**5580262, DNA topoisomerase 2, Aedes aegypti**

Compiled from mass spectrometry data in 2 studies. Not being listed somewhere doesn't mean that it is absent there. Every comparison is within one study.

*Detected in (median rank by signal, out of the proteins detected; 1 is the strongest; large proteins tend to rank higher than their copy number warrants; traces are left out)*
  Aag-2 cells (Aedes aegypti with Chikungunya virus); rank 86 of 1300 (1 study)
  Aag-2 cells; rank 100 of 1400 (1 study)
  testis (Aedes aegypti with Wolbachia pipientis); rank 250 of 2400 (1 study)

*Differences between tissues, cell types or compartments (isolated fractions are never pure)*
  Aedes aegypti | early embryo vs testis | 18× lower (n=3)